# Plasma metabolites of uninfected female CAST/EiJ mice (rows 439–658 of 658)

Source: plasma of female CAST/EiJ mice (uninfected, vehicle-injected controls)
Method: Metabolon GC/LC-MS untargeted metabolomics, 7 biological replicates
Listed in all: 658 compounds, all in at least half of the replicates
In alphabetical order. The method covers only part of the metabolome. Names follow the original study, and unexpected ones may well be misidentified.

| metabolite | seen in |
| --- | --- |
| N-Acetylaspartylglutamic acid | 7/7 |
| N-Acetylcitrulline | 7/7 |
| N-Acetylglutamic acid | 7/7 |
| N-Acetylglutamine | 7/7 |
| N-Acetylhistidine | 7/7 |
| N-Acetylhomocitrulline | 7/7 |
| N-Acetylisoleucine | 7/7 |
| N-Acetylisoputreanine (tentative) | 5/7 |
| N-Acetylkynurenine | 7/7 |
| N-Acetylleucine | 7/7 |
| N-Acetylmethionine | 7/7 |
| N-Acetylneuraminic acid | 7/7 |
| N-Acetylphenylalanine | 7/7 |
| N-Acetylputrescine | 7/7 |
| N-Acetylserine | 7/7 |
| N-Acetyltaurine | 7/7 |
| N-Acetylthreonine | 7/7 |
| N-Acetyltryptophan | 7/7 |
| N-Acetyltyrosine | 7/7 |
| N-Acetylvaline | 7/7 |
| N-delta-Acetylornithine | 7/7 |
| N-Formylanthranilic acid | 7/7 |
| N-Formylmethionine | 7/7 |
| N-Linoleoyltaurine (tentative) | 7/7 |
| N-Methylproline | 7/7 |
| N-Monomethylarginine | 7/7 |
| N-Oleoyltaurine | 5/7 |
| N-Palmitoyltaurine | 6/7 |
| N-Stearoyltaurine | 6/7 |
| N1-Acetylspermidine | 7/7 |
| N1-Methyl-2-pyridone-5-carboxamide | 7/7 |
| N2,N2-Dimethylguanosine | 7/7 |
| N2,N5-Diacetylornithine | 7/7 |
| N2,N6-Diacetyllysine | 7/7 |
| N4-Acetylcytidine | 7/7 |
| N6,N6,N6-Trimethyllysine | 7/7 |
| N6,N6-Dimethyllysine | 6/7 |
| N6-Acetyllysine | 7/7 |
| N6-Carbamoylthreonyladenosine | 7/7 |
| N6-Methyllysine | 7/7 |
| Nicotinamide | 7/7 |
| Nicotinamide N-oxide | 6/7 |
| Nicotinamide riboside | 7/7 |
| Nicotinic acid riboside | 7/7 |
| Nonadecanedioic acid | 7/7 |
| Nonadecanoic acid | 7/7 |
| O-Sulfotyrosine | 7/7 |
| Octadecadienedioic acid (tentative) | 7/7 |
| Octadecanedioic acid | 7/7 |
| Octadecenedioic acid (tentative) | 7/7 |
| Oleic acid or Vaccenic acid | 7/7 |
| Oleoyl ethanolamide | 7/7 |
| Ornithine | 7/7 |
| Orotic acid | 7/7 |
| Orotidine | 7/7 |
| Palmitic acid | 7/7 |
| Palmitoleic acid | 7/7 |
| Palmitoyl ethanolamide | 7/7 |
| Pantothenic acid | 7/7 |
| PC 14:0/16:0 | 7/7 |
| PC 14:0/20:4 (tentative) | 7/7 |
| PC 16:0/16:0 | 7/7 |
| PC 16:0/16:1 (tentative) | 7/7 |
| PC 16:0/18:0 | 7/7 |
| PC 16:0/18:1 | 7/7 |
| PC 16:0/18:2 | 7/7 |
| PC 16:0/20:4 | 7/7 |
| PC 16:0/22:6 | 7/7 |
| PC 16:1/18:3 (tentative) | 5/7 |
| PC 18:0/18:1 | 7/7 |
| PC 18:0/18:2 (tentative) | 7/7 |
| PC 18:0/20:4 | 7/7 |
| PC 18:0/22:6 | 7/7 |
| PC 18:1/18:2 (tentative) | 7/7 |
| PC 18:1/22:6 (tentative) | 7/7 |
| PC 18:2/18:2 | 7/7 |
| PC 18:2/18:3 (tentative) | 7/7 |
| PC 18:2/20:4 (tentative) | 7/7 |
| PC P-16:0/16:0 (tentative) | 7/7 |
| PC P-16:0/18:1 (tentative) | 4/7 |
| PC P-16:0/18:2 (tentative) | 7/7 |
| PC P-16:0/20:4 (tentative) | 7/7 |
| PE 16:0/16:0 (tentative) | 7/7 |
| PE 16:0/18:1 | 7/7 |
| PE 16:0/18:2 | 7/7 |
| PE 16:0/20:4 (tentative) | 7/7 |
| PE 16:0/22:6 (tentative) | 7/7 |
| PE 18:0/18:1 | 7/7 |
| PE 18:0/18:2 (tentative) | 7/7 |
| PE 18:0/20:4 | 7/7 |
| PE 18:0/22:6 (tentative) | 7/7 |
| PE 18:1/18:2 (tentative) | 7/7 |
| PE 18:1/20:4 (tentative) | 7/7 |
| PE 18:1/22:6 (tentative) | 7/7 |
| PE 18:2/18:2 (tentative) | 7/7 |
| PE 18:2/20:4 (tentative) | 7/7 |
| PE P-16:0/18:1 (tentative) | 7/7 |
| PE P-16:0/18:2 (tentative) | 4/7 |
| PE P-16:0/20:4 (tentative) | 7/7 |
| PE P-18:0/18:2 (tentative) | 7/7 |
| PE P-18:0/20:4 (tentative) | 7/7 |
| Pentadecanoic acid | 7/7 |
| Phenol glucuronide | 7/7 |
| Phenol sulfate | 7/7 |
| Phenylacetic acid | 5/7 |
| Phenylacetylglycine | 7/7 |
| Phenylalanine | 7/7 |
| Phenyllactic acid | 7/7 |
| Phenylpropionylglycine | 7/7 |
| Phenylpyruvic acid | 7/7 |
| Phosphate | 7/7 |
| Phosphocholine | 7/7 |
| Phosphoethanolamine | 7/7 |
| PI 16:0/18:1 (tentative) | 6/7 |
| PI 16:0/18:2 | 7/7 |
| PI 16:0/20:4 (tentative) | 7/7 |
| PI 18:0/18:2 | 7/7 |
| PI 18:0/20:4 | 7/7 |
| PI 18:1/20:4 (tentative) | 7/7 |
| Picolinic acid | 7/7 |
| Pimelic acid | 6/7 |
| Pipecolic acid | 7/7 |
| Pro-Hyp-Pro | 7/7 |
| Proline | 7/7 |
| Propionylglycine | 4/7 |
| Pseudouridine | 7/7 |
| Putrescine | 7/7 |
| Pyridoxal | 7/7 |
| Pyridoxamine | 7/7 |
| Pyroglutamic acid | 7/7 |
| Pyroglutamine (tentative) | 6/7 |
| Pyrraline | 4/7 |
| Pyruvic acid | 7/7 |
| Quinic acid | 6/7 |
| Quinolinic acid | 5/7 |
| Retinal | 5/7 |
| Retinol | 7/7 |
| Ribitol | 4/7 |
| Riboflavin | 7/7 |
| Ribonic acid | 7/7 |
| Ribulonic acid or Xylulonic acid (tentative) | 7/7 |
| S-Adenosylhomocysteine | 7/7 |
| S-Methylcysteine | 4/7 |
| S-Sulfocysteine | 7/7 |
| Salicylic acid | 7/7 |
| Salicyluric acid | 7/7 |
| Sarcosine | 7/7 |
| Sebacic acid | 7/7 |
| Serine | 7/7 |
| Serotonin | 7/7 |
| SM 18:0;O2/16:0 (tentative) | 7/7 |
| SM 18:0;O2/22:0 (tentative) | 7/7 |
| SM 18:1;O2/16:0;O (tentative) | 7/7 |
| SM 18:1;O2/18:0 | 7/7 |
| SM 18:1;O2/22:0 (tentative) | 7/7 |
| SM 18:1;O2/23:0 (tentative) | 7/7 |
| SM 18:1;O2/24:0 | 7/7 |
| SM 18:2;O2/18:1 (tentative) | 7/7 |
| SM 18:2;O2/23:1 (tentative) | 7/7 |
| SM 18:2;O2/24:2 (tentative) | 7/7 |
| SM 32:1;O2 (tentative) | 7/7 |
| SM 32:2;O2 (tentative) | 4/7 |
| SM 33:1;O2 (tentative) | 7/7 |
| SM 34:1;O2 | 7/7 |
| SM 34:2;O2 (tentative) | 7/7 |
| SM 35:1;O2 | 7/7 |
| SM 36:0;O2 (tentative) | 7/7 |
| SM 36:2;O2 | 7/7 |
| SM 37:1;O2 (tentative) | 7/7 |
| SM 38:1;O2 (tentative) | 7/7 |
| SM 38:2;O2 (tentative) | 7/7 |
| SM 39:1;O2 (tentative) | 7/7 |
| SM 39:2;O2 (tentative) | 7/7 |
| SM 40:2;O2 (tentative) | 7/7 |
| SM 40:3;O2 (tentative) | 7/7 |
| SM 41:2;O2 (tentative) | 7/7 |
| SM 42:2;O2 (tentative) | 7/7 |
| SM 42:3;O2 (tentative) | 7/7 |
| SM 43:1;O2 (tentative) | 7/7 |
| Spermidine | 7/7 |
| Sphingadienine | 6/7 |
| Sphinganine | 7/7 |
| Sphinganine 1-phosphate | 7/7 |
| Sphingosine | 7/7 |
| Sphingosine 1-phosphate | 7/7 |
| Stachydrine | 7/7 |
| Stearic acid | 7/7 |
| Stearidonic acid | 7/7 |
| Stearoyl ethanolamide | 7/7 |
| Suberic acid | 7/7 |
| Succinic acid | 7/7 |
| Sulfate (tentative) | 7/7 |
| Taurine | 7/7 |
| Taurohyodeoxycholic acid | 7/7 |
| Tetradecadienedioic acid (tentative) | 5/7 |
| Tetradecanedioic acid | 7/7 |
| Thiamine | 7/7 |
| Thioproline | 7/7 |
| Threonic acid | 7/7 |
| Threonine | 7/7 |
| Thymidine | 7/7 |
| Thyroxine | 7/7 |
| Tiglylcarnitine | 7/7 |
| Tiglylglycine | 7/7 |
| trans-4-Hydroxyproline | 7/7 |
| Trigonelline | 7/7 |
| Trimethylamine N-oxide | 7/7 |
| Tryptophan | 7/7 |
| Tyrosine | 7/7 |
| Undecanedioic acid | 6/7 |
| Uracil | 7/7 |
| Urea | 7/7 |
| Uric acid | 7/7 |
| Uridine | 7/7 |
| Ursocholic acid | 6/7 |
| Valerylglycine | 7/7 |
| Valine | 7/7 |
| Xanthosine | 7/7 |
| Xanthurenic acid | 7/7 |
| Xylose | 5/7 |